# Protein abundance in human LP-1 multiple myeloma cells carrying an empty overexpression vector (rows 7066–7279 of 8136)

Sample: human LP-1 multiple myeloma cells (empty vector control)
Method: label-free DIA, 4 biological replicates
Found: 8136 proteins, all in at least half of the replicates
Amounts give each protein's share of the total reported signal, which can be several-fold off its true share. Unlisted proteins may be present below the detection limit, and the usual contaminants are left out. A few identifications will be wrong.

| symbol | name | abundance (ppm) | seen in |
| --- | --- | --- | --- |
| TRDMT1 | tRNA (cytosine(38)-C(5))-methyltransferase | 3.8 | 4/4 |
| VPS13B | Intermembrane lipid transfer protein VPS13B | 3.8 | 4/4 |
| MT-ND2 | NADH-ubiquinone oxidoreductase chain 2 | 3.8 | 4/4 |
| STK32B | Serine/threonine-protein kinase 32B | 3.8 | 4/4 |
| ZNF836 | Zinc finger protein 836 | 3.8 | 4/4 |
| ZNF518A | Zinc finger protein 518A | 3.8 | 3/4 |
| ZNF692 | Zinc finger protein 692 | 3.8 | 4/4 |
| YAP1 | Transcriptional coactivator YAP1 | 3.8 | 4/4 |
| ADAM15 | Disintegrin and metalloproteinase domain-containing protein 15 | 3.8 | 4/4 |
| CEP68 | Centrosomal protein of 68 kDa | 3.8 | 4/4 |
| ELL2 | RNA polymerase II elongation factor ELL2 | 3.7 | 4/4 |
| NEO1 | Neogenin | 3.7 | 4/4 |
| STARD3 | StAR-related lipid transfer protein 3 | 3.7 | 4/4 |
| KLHL26 | Kelch-like protein 26 | 3.7 | 3/4 |
| MAGEA9 | Melanoma-associated antigen 9 | 3.7 | 4/4 |
| IRS4 | Insulin receptor substrate 4 | 3.7 | 3/4 |
| FAM3A | Protein FAM3A | 3.7 | 4/4 |
| LRRC8A | Volume-regulated anion channel subunit LRRC8A | 3.7 | 4/4 |
| DOP1B | Protein DOP1B | 3.7 | 4/4 |
| MAPRE3 | Microtubule-associated protein RP/EB family member 3 | 3.7 | 2/4 |
| FZD6 | Frizzled-6 | 3.7 | 4/4 |
| SETDB2 | Histone-lysine N-methyltransferase SETDB2 | 3.7 | 3/4 |
| DNAJB14 | DnaJ homolog subfamily B member 14 | 3.7 | 4/4 |
| BOD1 | Biorientation of chromosomes in cell division protein 1 | 3.7 | 4/4 |
| CLK1 | Dual specificity protein kinase CLK1 | 3.7 | 4/4 |
| KANK2 | KN motif and ankyrin repeat domain-containing protein 2 | 3.7 | 4/4 |
| MID1IP1 | Mid1-interacting protein 1 | 3.7 | 3/4 |
| OAS2 | 2'-5'-oligoadenylate synthase 2 | 3.7 | 4/4 |
| RNF166 | E3 ubiquitin-protein ligase RNF166 | 3.7 | 4/4 |
| DMTF1 | Cyclin-D-binding Myb-like transcription factor 1 | 3.7 | 4/4 |
| TSPAN9 | Tetraspanin-9 | 3.7 | 4/4 |
| CD247 | T-cell surface glycoprotein CD3 zeta chain | 3.7 | 4/4 |
| BRWD1 | Bromodomain and WD repeat-containing protein 1 | 3.7 | 4/4 |
| TOPORS | E3 ubiquitin-protein ligase Topors | 3.7 | 4/4 |
| SNX19 | Sorting nexin-19 | 3.7 | 4/4 |
| CABLES1 | CDK5 and ABL1 enzyme substrate 1 | 3.7 | 3/4 |
| EPHA3 | Ephrin type-A receptor 3 | 3.7 | 4/4 |
| DUSP14 | Dual specificity protein phosphatase 14 | 3.6 | 3/4 |
| PIGO | GPI ethanolamine phosphate transferase 3, catalytic subunit | 3.6 | 4/4 |
| DEAF1 | Deformed epidermal autoregulatory factor 1 homolog | 3.6 | 3/4 |
| SH2D3A | SH2 domain-containing protein 3A | 3.6 | 4/4 |
| ABCC5 | ATP-binding cassette sub-family C member 5 | 3.6 | 4/4 |
| TRMT44 | Probable tRNA (uracil-O(2)-)-methyltransferase | 3.6 | 4/4 |
| NCOA1 | Nuclear receptor coactivator 1 | 3.6 | 3/4 |
| SPATA20 | Spermatogenesis-associated protein 20 | 3.6 | 4/4 |
| ZYG11B | Protein zyg-11 homolog B | 3.6 | 4/4 |
| RTN4RL2 | Reticulon-4 receptor-like 2 | 3.6 | 4/4 |
| MAP1B | Microtubule-associated protein 1B | 3.6 | 2/4 |
| FBXW2 | F-box/WD repeat-containing protein 2 | 3.6 | 4/4 |
| IQCB1 | IQ calmodulin-binding motif-containing protein 1 | 3.6 | 4/4 |
| SYT1 | Synaptotagmin-1 | 3.6 | 2/4 |
| LCOR | Ligand dependent nuclear receptor corepressor | 3.6 | 4/4 |
| MAGEC2 | Melanoma-associated antigen C2 | 3.6 | 4/4 |
| PELI1 | E3 ubiquitin-protein ligase pellino homolog 1 | 3.6 | 4/4 |
| CRYBA4 | Beta-crystallin A4 | 3.6 | 4/4 |
| IFIT5 | Interferon-induced protein with tetratricopeptide repeats 5 | 3.6 | 4/4 |
| R3HDM4 | R3H domain-containing protein 4 | 3.6 | 4/4 |
| ABHD13 | Protein ABHD13 | 3.6 | 4/4 |
| ALDH7A1 | Alpha-aminoadipic semialdehyde dehydrogenase | 3.6 | 2/4 |
| GGCX | Vitamin K-dependent gamma-carboxylase | 3.6 | 4/4 |
| CTSF | Cathepsin F | 3.6 | 3/4 |
| LSM11 | U7 snRNA-associated Sm-like protein LSm11 | 3.6 | 4/4 |
| ARL5A | ADP-ribosylation factor-like protein 5A | 3.6 | 4/4 |
| GPC6 | Glypican-6 | 3.6 | 3/4 |
| TASL | TLR adapter interacting with SLC15A4 on the lysosome | 3.6 | 4/4 |
| MYB | Transcriptional activator Myb | 3.6 | 4/4 |
| CSNK1G2 | Casein kinase I isoform gamma-2 | 3.6 | 4/4 |
| GRB14 | Growth factor receptor-bound protein 14 | 3.5 | 2/4 |
| PARP16 | Protein mono-ADP-ribosyltransferase PARP16 | 3.5 | 4/4 |
| POLR3GL | DNA-directed RNA polymerase III subunit RPC7-like | 3.5 | 4/4 |
| TMEM9B | Transmembrane protein 9B | 3.5 | 3/4 |
| TNS4 | Tensin-4 | 3.5 | 4/4 |
| CT45A10 | Cancer/testis antigen family 45 member A10 | 3.5 | 3/4 |
| TBC1D7 | TBC1 domain family member 7 | 3.5 | 4/4 |
| GCSAM | Germinal center-associated signaling and motility protein | 3.5 | 4/4 |
| WIPF2 | WAS/WASL-interacting protein family member 2 | 3.5 | 4/4 |
| KIF18A | Kinesin-like protein KIF18A | 3.5 | 4/4 |
| TINF2 | TERF1-interacting nuclear factor 2 | 3.5 | 4/4 |
| FCHSD1 | F-BAR and double SH3 domains protein 1 | 3.5 | 4/4 |
| CRELD1 | Protein disulfide isomerase CRELD1 | 3.5 | 4/4 |
| TSPAN31 | Tetraspanin-31 | 3.5 | 4/4 |
| RHOF | Rho-related GTP-binding protein RhoF | 3.5 | 3/4 |
| HMGXB3 | HMG domain-containing protein 3 | 3.5 | 3/4 |
| RIPOR2 | Rho family-interacting cell polarization regulator 2 | 3.5 | 4/4 |
| FN1 | Fibronectin | 3.5 | 4/4 |
| MIIP | Migration and invasion-inhibitory protein | 3.5 | 4/4 |
| C1orf21 | Uncharacterized protein C1orf21 | 3.5 | 4/4 |
| CNTRL | Centriolin | 3.5 | 4/4 |
| USP31 | Ubiquitin carboxyl-terminal hydrolase 31 | 3.5 | 4/4 |
| RTN4R | Reticulon-4 receptor | 3.5 | 4/4 |
| NDUFC1 | NADH dehydrogenase [ubiquinone] 1 subunit C1, mitochondrial | 3.5 | 3/4 |
| KLHL8 | Kelch-like protein 8 | 3.5 | 4/4 |
| CCNT2 | Cyclin-T2 | 3.5 | 4/4 |
| RNF170 | E3 ubiquitin-protein ligase RNF170 | 3.5 | 4/4 |
| ELK1 | ETS domain-containing protein Elk-1 | 3.5 | 4/4 |
| AKT3 | RAC-gamma serine/threonine-protein kinase | 3.5 | 4/4 |
| COP1 | E3 ubiquitin-protein ligase COP1 | 3.5 | 4/4 |
| S100A16 | Protein S100-A16 | 3.5 | 4/4 |
| AK1 | Adenylate kinase isoenzyme 1 | 3.5 | 4/4 |
| RASSF4 | Ras association domain-containing protein 4 | 3.5 | 4/4 |
| MRNIP | MRN complex-interacting protein | 3.5 | 4/4 |
| SLC35F2 | Solute carrier family 35 member F2 | 3.5 | 4/4 |
| TCAF1 | TRPM8 channel-associated factor 1 | 3.5 | 4/4 |
| METTL21A | Protein N-lysine methyltransferase METTL21A | 3.4 | 4/4 |
| CCR10 | C-C chemokine receptor type 10 | 3.4 | 3/4 |
| MCM10 | Protein MCM10 homolog | 3.4 | 4/4 |
| CDC7 | Cell division cycle 7-related protein kinase | 3.4 | 4/4 |
| STK33 | Serine/threonine-protein kinase 33 | 3.4 | 4/4 |
| SPINK2 | Serine protease inhibitor Kazal-type 2 | 3.4 | 4/4 |
| SMIM20 | Small integral membrane protein 20 | 3.4 | 3/4 |
| ZNF507 | Zinc finger protein 507 | 3.4 | 4/4 |
| NABP1 | SOSS complex subunit B2 | 3.4 | 4/4 |
| TRMU | Mitochondrial tRNA-specific 2-thiouridylase 1 | 3.4 | 4/4 |
| CARD19 | Caspase recruitment domain-containing protein 19 | 3.4 | 4/4 |
| MAP4K4 | Mitogen-activated protein kinase kinase kinase kinase 4 | 3.4 | 3/4 |
| RPS6KC1 | Ribosomal protein S6 kinase delta-1 | 3.4 | 3/4 |
| DENND6A | Protein DENND6A | 3.4 | 4/4 |
| SLX4IP | Protein SLX4IP | 3.4 | 4/4 |
| SHANK3 | SH3 and multiple ankyrin repeat domains protein 3 | 3.4 | 4/4 |
| ICAM2 | Intercellular adhesion molecule 2 | 3.4 | 3/4 |
| TRMT11 | tRNA (guanine(10)-N(2))-methyltransferase TRMT11 | 3.4 | 4/4 |
| SPRED2 | Sprouty-related, EVH1 domain-containing protein 2 | 3.4 | 3/4 |
| ENDOG | Endonuclease G, mitochondrial | 3.4 | 4/4 |
| MDK | Midkine | 3.4 | 4/4 |
| SLC17A5 | Sialin | 3.4 | 4/4 |
| SLC16A7 | Monocarboxylate transporter 2 | 3.4 | 4/4 |
| RGL2 | Ral guanine nucleotide dissociation stimulator-like 2 | 3.4 | 4/4 |
| ZNF324 | Zinc finger protein 324A | 3.4 | 4/4 |
| EHHADH | Peroxisomal bifunctional enzyme | 3.4 | 4/4 |
| PEX7 | Peroxisomal targeting signal 2 receptor | 3.4 | 2/4 |
| TMEM87B | Transmembrane protein 87B | 3.4 | 4/4 |
| FEM1B | Protein fem-1 homolog B | 3.4 | 4/4 |
| GZF1 | GDNF-inducible zinc finger protein 1 | 3.4 | 4/4 |
| TMEM102 | Transmembrane protein 102 | 3.4 | 4/4 |
| B4GALT7 | Beta-1,4-galactosyltransferase 7 | 3.4 | 4/4 |
| IFNAR2 | Interferon alpha/beta receptor 2 | 3.4 | 4/4 |
| CHPF2 | Chondroitin sulfate glucuronyltransferase | 3.4 | 4/4 |
| PPM1D | Protein phosphatase 1D | 3.3 | 4/4 |
| ZNHIT1 | Zinc finger HIT domain-containing protein 1 | 3.3 | 4/4 |
| HID1 | Protein HID1 | 3.3 | 4/4 |
| SVIL | Supervillin | 3.3 | 4/4 |
| MMADHC | Cobalamin trafficking protein CblD | 3.3 | 4/4 |
| PEAK1 | Inactive tyrosine-protein kinase PEAK1 | 3.3 | 4/4 |
| SPAG1 | Sperm-associated antigen 1 | 3.3 | 4/4 |
| TMEM120A | Transmembrane protein 120A | 3.3 | 3/4 |
| NRGN | Neurogranin | 3.3 | 4/4 |
| PCTP | Phosphatidylcholine transfer protein | 3.3 | 4/4 |
| TMEM169 | Transmembrane protein 169 | 3.3 | 2/4 |
| NEK3 | Serine/threonine-protein kinase Nek3 | 3.3 | 4/4 |
| TEP1 | Telomerase protein component 1 | 3.3 | 4/4 |
| DNAJC16 | DnaJ homolog subfamily C member 16 | 3.3 | 3/4 |
| CDK19 | Cyclin-dependent kinase 19 | 3.3 | 4/4 |
| ADPRH | ADP-ribosylhydrolase ARH1 | 3.3 | 4/4 |
| ZDHHC6 | Palmitoyltransferase ZDHHC6 | 3.3 | 4/4 |
| MIB2 | E3 ubiquitin-protein ligase MIB2 | 3.3 | 4/4 |
| REEP3 | Receptor expression-enhancing protein 3 | 3.3 | 4/4 |
| TADA2A | Transcriptional adapter 2-alpha | 3.3 | 4/4 |
| ZDHHC3 | Palmitoyltransferase ZDHHC3 | 3.3 | 4/4 |
| IFT74 | Intraflagellar transport protein 74 homolog | 3.3 | 4/4 |
| SLC29A1 | Equilibrative nucleoside transporter 1 | 3.3 | 4/4 |
| MARCHF7 | E3 ubiquitin-protein ligase MARCHF7 | 3.2 | 4/4 |
| C6orf47 | Uncharacterized protein C6orf47 | 3.2 | 3/4 |
| GULP1 | PTB domain-containing engulfment adapter protein 1 | 3.2 | 3/4 |
| KAT2A | Histone acetyltransferase KAT2A | 3.2 | 4/4 |
| COPZ2 | Coatomer subunit zeta-2 | 3.2 | 4/4 |
| DNAJC5 | DnaJ homolog subfamily C member 5 | 3.2 | 4/4 |
| MX2 | Interferon-induced GTP-binding protein Mx2 | 3.2 | 4/4 |
| KMT2E | Inactive histone-lysine N-methyltransferase 2E | 3.2 | 4/4 |
| FAM83D | Protein FAM83D | 3.2 | 4/4 |
| ANGPTL3 | Angiopoietin-related protein 3 | 3.2 | 4/4 |
| ZNF511 | Zinc finger protein 511 | 3.2 | 4/4 |
| SLAMF7 | SLAM family member 7 | 3.2 | 4/4 |
| MAP3K3 | Mitogen-activated protein kinase kinase kinase 3 | 3.2 | 4/4 |
| DNAH10 | Dynein axonemal heavy chain 10 | 3.2 | 2/4 |
| DTX3 | Probable E3 ubiquitin-protein ligase DTX3 | 3.2 | 4/4 |
| ZNF408 | Zinc finger protein 408 | 3.2 | 4/4 |
| NAB1 | NGFI-A-binding protein 1 | 3.2 | 4/4 |
| ZFYVE27 | Protrudin | 3.2 | 4/4 |
| STXBP5 | Syntaxin-binding protein 5 | 3.2 | 4/4 |
| MGRN1 | E3 ubiquitin-protein ligase MGRN1 | 3.2 | 3/4 |
| NPW | Neuropeptide W | 3.2 | 4/4 |
| IL17RA | Interleukin-17 receptor A | 3.2 | 3/4 |
| USP33 | Ubiquitin carboxyl-terminal hydrolase 33 | 3.2 | 3/4 |
| RRAGD | Ras-related GTP-binding protein D | 3.2 | 4/4 |
| IKZF2 | Zinc finger protein Helios | 3.2 | 4/4 |
| PRNP | Major prion protein | 3.2 | 4/4 |
| TTC31 | Tetratricopeptide repeat protein 31 | 3.2 | 4/4 |
| ANAPC13 | Anaphase-promoting complex subunit 13 | 3.2 | 4/4 |
| WDSUB1 | WD repeat, SAM and U-box domain-containing protein 1 | 3.2 | 4/4 |
| TP53 | Cellular tumor antigen p53 | 3.2 | 4/4 |
| SHROOM3 | Protein Shroom3 | 3.2 | 4/4 |
| EGFR | Epidermal growth factor receptor | 3.2 | 4/4 |
| DYNC2LI1 | Cytoplasmic dynein 2 light intermediate chain 1 | 3.1 | 3/4 |
| RAP2A | Ras-related protein Rap-2a | 3.1 | 4/4 |
| FBXO28 | F-box only protein 28 | 3.1 | 4/4 |
| APOBEC3D | DNA dC->dU-editing enzyme APOBEC-3D | 3.1 | 2/4 |
| EVI2A | Protein EVI2A | 3.1 | 2/4 |
| ADAM22 | Disintegrin and metalloproteinase domain-containing protein 22 | 3.1 | 4/4 |
| TSPAN14 | Tetraspanin-14 | 3.1 | 4/4 |
| TAB3 | TGF-beta-activated kinase 1 and MAP3K7-binding protein 3 | 3.1 | 4/4 |
| ELAC1 | Zinc phosphodiesterase ELAC protein 1 | 3.1 | 4/4 |
| PIK3CD | Phosphatidylinositol 4,5-bisphosphate 3-kinase catalytic subunit delta isoform | 3.1 | 4/4 |
| MITD1 | MIT domain-containing protein 1 | 3.1 | 2/4 |
| FBXO6 | F-box only protein 6 | 3.1 | 4/4 |
| MME | Neprilysin | 3.1 | 4/4 |
| KBTBD7 | Kelch repeat and BTB domain-containing protein 7 | 3.1 | 4/4 |
| SMYD4 | Protein-lysine N-methyltransferase SMYD4 | 3.1 | 4/4 |
| TPK1 | Thiamine pyrophosphokinase 1 | 3.1 | 4/4 |
| DCAF5 | DDB1- and CUL4-associated factor 5 | 3.1 | 4/4 |
| HASPIN | Serine/threonine-protein kinase haspin | 3.1 | 4/4 |
| SASH1 | SAM and SH3 domain-containing protein 1 | 3.1 | 3/4 |
| KLHL11 | Kelch-like protein 11 | 3.1 | 4/4 |
| ZBTB48 | Zinc finger and BTB domain-containing protein 48 | 3.1 | 4/4 |
| ZNF410 | Zinc finger protein 410 | 3.1 | 4/4 |